== LRK10L-2.6 (Protein SUPPRESSOR OF NPR1-1 CONSTITUTIVE 4), Arabidopsis thaliana [D7SFH9] ==

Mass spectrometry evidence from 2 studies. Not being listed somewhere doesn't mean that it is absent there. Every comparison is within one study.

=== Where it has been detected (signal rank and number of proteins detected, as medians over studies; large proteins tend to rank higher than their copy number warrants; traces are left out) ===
seedling; rank 3100 of 5800 (1 study)

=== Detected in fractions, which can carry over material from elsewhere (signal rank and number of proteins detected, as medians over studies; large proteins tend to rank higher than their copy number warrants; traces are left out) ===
leaf apoplast, apoplastic fluid; rank 260 of 1800 (1 study)
leaf apoplast, apoplastic fluid (Arabidopsis thaliana with Albugo laibachii); rank 320 of 2000 (1 study)
leaf apoplast, apoplastic fluid (Arabidopsis thaliana with Albugo candida); rank 330 of 2000 (1 study)